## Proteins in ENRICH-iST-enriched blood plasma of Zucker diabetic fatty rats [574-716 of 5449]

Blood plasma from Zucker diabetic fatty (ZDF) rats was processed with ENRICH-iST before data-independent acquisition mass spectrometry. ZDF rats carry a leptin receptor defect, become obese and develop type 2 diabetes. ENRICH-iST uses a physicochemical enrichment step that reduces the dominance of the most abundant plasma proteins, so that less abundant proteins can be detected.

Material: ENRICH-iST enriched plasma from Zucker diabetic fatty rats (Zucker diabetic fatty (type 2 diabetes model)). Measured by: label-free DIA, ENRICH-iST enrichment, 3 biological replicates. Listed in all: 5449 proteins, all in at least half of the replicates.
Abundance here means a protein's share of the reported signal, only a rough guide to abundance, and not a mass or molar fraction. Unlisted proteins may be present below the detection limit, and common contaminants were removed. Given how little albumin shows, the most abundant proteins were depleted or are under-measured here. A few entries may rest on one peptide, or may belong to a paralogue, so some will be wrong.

{"symbol": "ENSRNOG00000068865", "accession": "A0A8I6ANU1", "description": "Ig-like domain-containing protein", "share (ppm)": 130}
{"symbol": "Nsfl1c", "accession": "O35987", "description": "NSFL1 cofactor p47", "share (ppm)": 130}
{"symbol": "Atp5po", "accession": "Q06647", "description": "ATP synthase peripheral stalk subunit OSCP, mitochondrial", "share (ppm)": 130}
{"symbol": "Psme1", "accession": "Q63797", "description": "Proteasome activator complex subunit 1", "share (ppm)": 130}
{"symbol": "Letm1", "accession": "Q5XIN6", "description": "Mitochondrial proton/calcium exchanger protein", "share (ppm)": 130}
{"symbol": "Sike1", "accession": "Q5FWT9", "description": "Suppressor of IKBKE 1", "share (ppm)": 130}
{"symbol": "Tmed2", "accession": "Q63524", "description": "Transmembrane emp24 domain-containing protein 2", "share (ppm)": 130}
{"symbol": "Kif5b", "accession": "Q2PQA9", "description": "Kinesin-1 heavy chain", "share (ppm)": 130}
{"symbol": "Eef1b2", "accession": "A6IPG1", "description": "Elongation factor 1-beta", "share (ppm)": 130}
{"symbol": "Cycs", "accession": "P62898", "description": "Cytochrome c, somatic", "share (ppm)": 130}
{"symbol": "Mink1", "accession": "F1LP90", "description": "Misshapen-like kinase 1", "share (ppm)": 130}
{"symbol": "Plekho2", "accession": "A0A8I6APP3", "description": "Pleckstrin homology domain containing O2", "share (ppm)": 130}
{"symbol": "Gorasp2", "accession": "Q9R064", "description": "Golgi reassembly-stacking protein 2", "share (ppm)": 130}
{"symbol": "Bsg", "accession": "P26453", "description": "Basigin", "share (ppm)": 130}
{"symbol": "Ak2", "accession": "P29410", "description": "Adenylate kinase 2, mitochondrial", "share (ppm)": 130}
{"symbol": "Ptgir", "accession": "P43253", "description": "Prostacyclin receptor", "share (ppm)": 130}
{"symbol": "Pck2", "accession": "A0A8I6AH39", "description": "phosphoenolpyruvate carboxykinase (GTP)", "share (ppm)": 130}
{"symbol": "Gnb1", "accession": "P54311", "description": "Guanine nucleotide-binding protein G(I)/G(S)/G(T) subunit beta-1", "share (ppm)": 130}
{"symbol": "Oxct1", "accession": "B2GV06", "description": "Succinyl-CoA:3-ketoacid coenzyme A transferase 1, mitochondrial", "share (ppm)": 130}
{"symbol": "Il1rap", "accession": "Q63621", "description": "Interleukin-1 receptor accessory protein", "share (ppm)": 130}
{"symbol": "Pfkp", "accession": "P47860", "description": "ATP-dependent 6-phosphofructokinase, platelet type", "share (ppm)": 130}
{"symbol": "Irf3", "accession": "F7EXX5", "description": "Interferon regulatory factor 3", "share (ppm)": 130}
{"symbol": "Reep5", "accession": "B2RZ37", "description": "Receptor expression-enhancing protein 5", "share (ppm)": 130}
{"symbol": "Cyb5a", "accession": "P00173", "description": "Cytochrome b5", "share (ppm)": 130}
{"symbol": "Dok1", "accession": "Q4QQV2", "description": "Docking protein 1", "share (ppm)": 130}
{"symbol": "Fhod1", "accession": "A0A0G2JZ38", "description": "Formin homology 2 domain containing 1", "share (ppm)": 130}
{"symbol": "Dok2", "accession": "A0A8I6ALT5", "description": "Docking protein 2", "share (ppm)": 130}
{"symbol": "Vapb", "accession": "Q9Z269", "description": "Vesicle-associated membrane protein-associated protein B", "share (ppm)": 130}
{"symbol": "Pgls", "accession": "P85971", "description": "6-phosphogluconolactonase", "share (ppm)": 130}
{"symbol": "Txnl1", "accession": "Q920J4", "description": "Thioredoxin-like protein 1", "share (ppm)": 130}
{"symbol": "Rrbp1", "accession": "F1M853", "description": "Ribosome binding protein 1", "share (ppm)": 130}
{"symbol": "Ywhab", "accession": "P35213", "description": "14-3-3 protein beta/alpha", "share (ppm)": 130}
{"symbol": "Itga2", "accession": "A0A0G2K470", "description": "Integrin subunit alpha 2", "share (ppm)": 130}
{"symbol": "Exoc3l4", "accession": "B2GUV9", "description": "Exocyst complex component 3-like 4", "share (ppm)": 130}
{"symbol": "C1r", "accession": "B5DEH7", "description": "C1r protein", "share (ppm)": 130}
{"symbol": "Ccdc92", "accession": "D3ZBX9", "description": "Coiled-coil domain containing 92", "share (ppm)": 130}
{"symbol": "Efemp1", "accession": "O35568", "description": "EGF-containing fibulin-like extracellular matrix protein 1", "share (ppm)": 130}
{"symbol": "Nucb1", "accession": "Q63083", "description": "Nucleobindin-1", "share (ppm)": 130}
{"symbol": "Rab14", "accession": "P61107", "description": "Ras-related protein Rab-14", "share (ppm)": 130}
{"symbol": "Angpt1", "accession": "O35460", "description": "Angiopoietin-1", "share (ppm)": 130}
{"symbol": "Podxl", "accession": "Q9WTQ2", "description": "Podocalyxin", "share (ppm)": 120}
{"symbol": "Cpt1a", "accession": "P32198", "description": "Carnitine O-palmitoyltransferase 1, liver isoform", "share (ppm)": 120}
{"symbol": "Postn", "accession": "A0A8I6AHK0", "description": "Periostin", "share (ppm)": 120}
{"symbol": "Igfals", "accession": "P35859", "description": "Insulin-like growth factor-binding protein complex acid labile subunit", "share (ppm)": 120}
{"symbol": "Ppp1r14a", "accession": "Q99MC0", "description": "Protein phosphatase 1 regulatory subunit 14A", "share (ppm)": 120}
{"symbol": "Eef1d", "accession": "Q68FR9", "description": "Elongation factor 1-delta", "share (ppm)": 120}
{"symbol": "Hcls1", "accession": "F7F5Q9", "description": "Hematopoietic cell specific Lyn substrate 1", "share (ppm)": 120}
{"symbol": "Tmem30a", "accession": "Q6AY41", "description": "Cell cycle control protein 50A", "share (ppm)": 120}
{"symbol": "ENSRNOG00000065283", "accession": "M0R7Q2", "description": "Ig-like domain-containing protein", "share (ppm)": 120}
{"symbol": "Atp5pf", "accession": "P21571", "description": "ATP synthase peripheral stalk subunit F6, mitochondrial", "share (ppm)": 120}
{"symbol": "Tmed5", "accession": "Q6AXN3", "description": "Transmembrane emp24 domain-containing protein 5", "share (ppm)": 120}
{"symbol": "Eif3d", "accession": "Q6AYK8", "description": "Eukaryotic translation initiation factor 3 subunit D", "share (ppm)": 120}
{"symbol": "Dld", "accession": "Q6P6R2", "description": "Dihydrolipoyl dehydrogenase, mitochondrial", "share (ppm)": 120}
{"symbol": "Ripor2", "accession": "Q7TP54", "description": "Rho family-interacting cell polarization regulator 2", "share (ppm)": 120}
{"symbol": "Cast", "accession": "P27321", "description": "Calpastatin", "share (ppm)": 120}
{"symbol": "Gnb2", "accession": "P54313", "description": "Guanine nucleotide-binding protein G(I)/G(S)/G(T) subunit beta-2", "share (ppm)": 120}
{"symbol": "Reep2", "accession": "A0A0G2K1L5", "description": "Receptor expression-enhancing protein", "share (ppm)": 120}
{"symbol": "Rhoa", "accession": "P61589", "description": "Transforming protein RhoA", "share (ppm)": 120}
{"symbol": "Atp5f1c", "accession": "P35435", "description": "ATP synthase F(1) complex subunit gamma, mitochondrial", "share (ppm)": 120}
{"symbol": "Adss", "accession": "D4AEP0", "description": "Adenylosuccinate synthetase isozyme 2", "share (ppm)": 120}
{"symbol": "Rab13", "accession": "P35286", "description": "Ras-related protein Rab-13", "share (ppm)": 120}
{"symbol": "Cdc42", "accession": "Q8CFN2", "description": "Cell division control protein 42 homolog", "share (ppm)": 120}
{"symbol": "Igfbp6", "accession": "P35572", "description": "Insulin-like growth factor-binding protein 6", "share (ppm)": 120}
{"symbol": "Spcs1", "accession": "D3ZFK5", "description": "Signal peptidase complex subunit 1", "share (ppm)": 120}
{"symbol": "Tmem123", "accession": "Q5HZB0", "description": "Porimin", "share (ppm)": 120}
{"symbol": "Myo1c", "accession": "Q63355", "description": "Unconventional myosin-Ic", "share (ppm)": 120}
{"symbol": "Vdac3", "accession": "Q9R1Z0", "description": "Non-selective voltage-gated ion channel VDAC3", "share (ppm)": 120}
{"symbol": "Rab1b", "accession": "P10536", "description": "Ras-related protein Rab-1B", "share (ppm)": 120}
{"symbol": "Add1", "accession": "Q63028", "description": "Alpha-adducin", "share (ppm)": 120}
{"symbol": "Albfm1", "accession": "F7FAY5", "description": "Similar to alpha-fetoprotein", "share (ppm)": 120}
{"symbol": "Asap1", "accession": "Q1AAU6", "description": "Arf-GAP with SH3 domain, ANK repeat and PH domain-containing protein 1", "share (ppm)": 120}
{"symbol": "Mavs", "accession": "Q66HG9", "description": "Mitochondrial antiviral-signaling protein", "share (ppm)": 120}
{"symbol": "ENSRNOG00000070810", "accession": "D3ZMS7", "description": "Ig-like domain-containing protein", "share (ppm)": 120}
{"symbol": "Masp1", "accession": "Q8CHN8", "description": "Mannan-binding lectin serine protease 1", "share (ppm)": 110}
{"symbol": "Sort1", "accession": "O54861", "description": "Sortilin", "share (ppm)": 110}
{"symbol": "Eif3f", "accession": "D4AC36", "description": "Eukaryotic translation initiation factor 3 subunit F", "share (ppm)": 110}
{"symbol": "Eef1a1", "accession": "P62630", "description": "Elongation factor 1-alpha 1", "share (ppm)": 110}
{"symbol": "Leg1", "accession": "F1M171", "description": "Similar to RIKEN cDNA 2310057J18", "share (ppm)": 110}
{"symbol": "Cass4", "accession": "F1M0F6", "description": "Cas scaffold protein family member 4", "share (ppm)": 110}
{"symbol": "Prkar2b", "accession": "P12369", "description": "cAMP-dependent protein kinase type II-beta regulatory subunit", "share (ppm)": 110}
{"symbol": "Selenop", "accession": "P25236", "description": "Selenoprotein P", "share (ppm)": 110}
{"symbol": "Dnajc3", "accession": "Q9R0T3", "description": "DnaJ homolog subfamily C member 3", "share (ppm)": 110}
{"symbol": "Tspan9", "accession": "A0A0G2JY11", "description": "Tetraspanin", "share (ppm)": 110}
{"symbol": "Galnt1", "accession": "Q10473", "description": "Polypeptide N-acetylgalactosaminyltransferase 1", "share (ppm)": 110}
{"symbol": "Rgs10", "accession": "P49806", "description": "Regulator of G-protein signaling 10", "share (ppm)": 110}
{"symbol": "Lipo1", "accession": "D3ZUQ1", "description": "Lipase", "share (ppm)": 110}
{"symbol": "Arhgap6", "accession": "A0A8I6AAE4", "description": "Rho GTPase activating protein 6", "share (ppm)": 110}
{"symbol": "Vamp8", "accession": "Q9WUF4", "description": "Vesicle-associated membrane protein 8", "share (ppm)": 110}
{"symbol": "C1qbp", "accession": "O35796", "description": "Complement component 1 Q subcomponent-binding protein, mitochondrial", "share (ppm)": 110}
{"symbol": "Vdac2", "accession": "P81155", "description": "Non-selective voltage-gated ion channel VDAC2", "share (ppm)": 110}
{"symbol": "Egfr", "accession": "G3V6K6", "description": "Receptor protein-tyrosine kinase", "share (ppm)": 110}
{"symbol": "Eif4h", "accession": "Q5XI72", "description": "Eukaryotic translation initiation factor 4H", "share (ppm)": 110}
{"symbol": "Septin5", "accession": "Q9JJM9", "description": "Septin-5", "share (ppm)": 110}
{"symbol": "Eif4g1", "accession": "M0RD03", "description": "Eukaryotic translation initiation factor 4 gamma, 1", "share (ppm)": 110}
{"symbol": "Col6a3", "accession": "A0A8I6AHL9", "description": "Collagen type VI alpha 3 chain", "share (ppm)": 110}
{"symbol": "Prkcq", "accession": "Q9WTQ0", "description": "Protein kinase C theta type", "share (ppm)": 110}
{"symbol": "Tom1l2", "accession": "A0A8I5ZP70", "description": "Target of myb1 like 2 membrane trafficking protein", "share (ppm)": 110}
{"symbol": "Hadhb", "accession": "Q60587", "description": "Trifunctional enzyme subunit beta, mitochondrial", "share (ppm)": 110}
{"symbol": "Slc44a2", "accession": "B4F795", "description": "Choline transporter-like protein 2", "share (ppm)": 110}
{"symbol": "Nnt", "accession": "Q5BJZ3", "description": "proton-translocating NAD(P)(+) transhydrogenase", "share (ppm)": 110}
{"symbol": "Slc16a1", "accession": "P53987", "description": "Monocarboxylate transporter 1", "share (ppm)": 110}
{"symbol": "ENSRNOG00000062475", "accession": "A0A8I6A0Y4", "description": "Ig-like domain-containing protein", "share (ppm)": 110}
{"symbol": "Nme2", "accession": "P19804", "description": "Nucleoside diphosphate kinase B", "share (ppm)": 110}
{"symbol": "Rps3", "accession": "P62909", "description": "Small ribosomal subunit protein uS3", "share (ppm)": 110}
{"symbol": "Tnip1", "accession": "D3ZHV1", "description": "TNFAIP3 interacting protein 1", "share (ppm)": 110}
{"symbol": "Eif3l", "accession": "G3V7G9", "description": "Eukaryotic translation initiation factor 3 subunit L", "share (ppm)": 110}
{"symbol": "Grap2", "accession": "Q3KR57", "description": "GRB2-related adaptor protein 2", "share (ppm)": 110}
{"symbol": "Ddx3x", "accession": "D4ADE8", "description": "RNA helicase", "share (ppm)": 110}
{"symbol": "Tap2", "accession": "P36372", "description": "Antigen peptide transporter 2", "share (ppm)": 110}
{"symbol": "Smtn", "accession": "A0A8I6AH70", "description": "Smoothelin", "share (ppm)": 110}
{"symbol": "Pkhd1l1", "accession": "D4A9R2", "description": "PKHD1 like 1", "share (ppm)": 110}
{"symbol": "Lrrc47", "accession": "F1LT49", "description": "Leucine rich repeat containing 47", "share (ppm)": 110}
{"symbol": "Ttyh3", "accession": "A0A0G2K0W3", "description": "Protein tweety homolog", "share (ppm)": 110}
{"symbol": "Arpc1b", "accession": "O88656", "description": "Actin-related protein 2/3 complex subunit 1B", "share (ppm)": 110}
{"symbol": "AABR07065814.2", "accession": "F1LZ11", "description": "Ig-like domain-containing protein", "share (ppm)": 110}
{"symbol": "Ndufb11", "accession": "D4A7L4", "description": "NADH dehydrogenase [ubiquinone] 1 beta subcomplex subunit 11, mitochondrial", "share (ppm)": 110}
{"symbol": "Dapp1", "accession": "D4ACC1", "description": "Dual adaptor of phosphotyrosine and 3-phosphoinositides 1", "share (ppm)": 110}
{"symbol": "Cct4", "accession": "Q7TPB1", "description": "T-complex protein 1 subunit delta", "share (ppm)": 110}
{"symbol": "Anxa3", "accession": "P14669", "description": "Annexin A3", "share (ppm)": 110}
{"symbol": "Fh", "accession": "P14408", "description": "Fumarate hydratase, mitochondrial", "share (ppm)": 110}
{"symbol": "Mob4", "accession": "Q9QYW3", "description": "MOB-like protein phocein", "share (ppm)": 100}
{"symbol": "Dlat", "accession": "P08461", "description": "Dihydrolipoyllysine-residue acetyltransferase component of pyruvate dehydrogenase complex, mitochondrial", "share (ppm)": 100}
{"symbol": "Sema3g", "accession": "F1LNH0", "description": "Semaphorin 3G", "share (ppm)": 100}
{"symbol": "Selp", "accession": "P98106", "description": "P-selectin", "share (ppm)": 100}
{"symbol": "Opa1", "accession": "Q2TA68", "description": "Dynamin-like GTPase OPA1, mitochondrial", "share (ppm)": 100}
{"symbol": "Stxbp1", "accession": "P61765", "description": "Syntaxin-binding protein 1", "share (ppm)": 100}
{"symbol": "Pds5b", "accession": "Q6TRW4", "description": "Sister chromatid cohesion protein PDS5 homolog B", "share (ppm)": 100}
{"symbol": "Rab8a", "accession": "P35280", "description": "Ras-related protein Rab-8A", "share (ppm)": 100}
{"symbol": "Otud7b", "accession": "A0A0G2K5N0", "description": "ubiquitinyl hydrolase 1", "share (ppm)": 100}
{"symbol": "Ap3d1", "accession": "B5DFK6", "description": "Adaptor related protein complex 3 subunit delta 1", "share (ppm)": 100}
{"symbol": "Snx12", "accession": "A0A096MKE2", "description": "PX domain-containing protein", "share (ppm)": 100}
{"symbol": "Immt", "accession": "Q3KR86", "description": "MICOS complex subunit Mic60", "share (ppm)": 100}
{"symbol": "Mthfd2", "accession": "D4A1Y5", "description": "methenyltetrahydrofolate cyclohydrolase", "share (ppm)": 100}
{"symbol": "Tpt1", "accession": "P63029", "description": "Translationally-controlled tumor protein", "share (ppm)": 100}
{"symbol": "Vps26a", "accession": "Q6AY86", "description": "Vacuolar protein sorting-associated protein 26A", "share (ppm)": 100}
{"symbol": "Fut8", "accession": "Q6EV76", "description": "Alpha-(1,6)-fucosyltransferase", "share (ppm)": 100}
{"symbol": "Rab37", "accession": "D4A0G7", "description": "RAB37, member RAS oncogene family", "share (ppm)": 100}
{"symbol": "Gatm", "accession": "P50442", "description": "Glycine amidinotransferase, mitochondrial", "share (ppm)": 100}
{"symbol": "Eif5", "accession": "Q07205", "description": "Eukaryotic translation initiation factor 5", "share (ppm)": 100}
{"symbol": "Actn3", "accession": "Q8R4I6", "description": "Actinin alpha 3", "share (ppm)": 100}
{"symbol": "Eif3j", "accession": "A0JPM9", "description": "Eukaryotic translation initiation factor 3 subunit J", "share (ppm)": 100}
{"symbol": "Mob1a", "accession": "Q3T1J9", "description": "MOB kinase activator 1A", "share (ppm)": 100}
{"symbol": "Ptbp3", "accession": "Q9Z118", "description": "Polypyrimidine tract-binding protein 3", "share (ppm)": 100}